# rpt-1 (26S proteasome regulatory subunit 7) in Caenorhabditis elegans

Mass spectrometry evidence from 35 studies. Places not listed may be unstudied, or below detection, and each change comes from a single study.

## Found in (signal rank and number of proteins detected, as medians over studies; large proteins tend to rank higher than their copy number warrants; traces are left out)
whole animal	no. 310 of 4300 (5 studies, 280 to 400)
whole organism	no. 410 of 3800 (7 studies, 310 to 720)
embryo	no. 300 of 1900 (1 study)
gonad	no. 350 of 2500 (1 study)
young adult	no. 520 of 4900 (3 studies, 360 to 820)
whole body	no. 550 of 4900 (10 studies, middle half 520 to 650)
larva	no. 470 of 3300 (1 study)
gravid adult	no. 480 of 3400 (1 study)
L4 larva	no. 610 of 3800 (2 studies, 490 to 730)
dauer larva	no. 560 of 3100 (1 study)
germline	no. 300 of 720 (1 study)
intestine	no. 670 of 2100 (1 study)
whole worm	no. 550 of 1400 (1 study)
adult worm	no. 730 of 2100 (1 study)

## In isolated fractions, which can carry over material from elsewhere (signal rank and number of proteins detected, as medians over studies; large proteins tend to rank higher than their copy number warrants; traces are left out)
whole-animal lysate, insoluble fraction	no. 240 of 2700 (1 study)
whole animal, insoluble fraction	no. 320 of 3900 (1 study)
whole animal, polysomes	no. 420 of 2900 (1 study)
L4 larva, mitochondria	no. 840 of 5900 (1 study)
whole-animal lysate, soluble fraction	no. 760 of 4000 (1 study)

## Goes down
added Sip1 vs no added chaperone, in soluble fraction of lysate from non-synchronized hsp-17 deletion Caenorhabditis elegans heated at 37 °C: 1.7× (n=4)

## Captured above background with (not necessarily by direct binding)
anti-Lys48-linked polyubiquitin IP vs anti-FLAG control IP, in immunoprecipitates from wild-type Caenorhabditis elegans at day 5 of adulthood: 7.3× (n=3)
TurboID::NPP-14 pull-down vs TurboID::PIE-1 3'UTR control, in TurboID proximity-labelling pull-downs from adult Caenorhabditis elegans: 2× (n=3)

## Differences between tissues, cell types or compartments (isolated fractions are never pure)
gonad vs intestine, single-worm tissue, in Caenorhabditis elegans: 1.8× higher (n=6)
gonad vs intestine, tissue pooled from five worms, in Caenorhabditis elegans: 1.6× higher (n=4)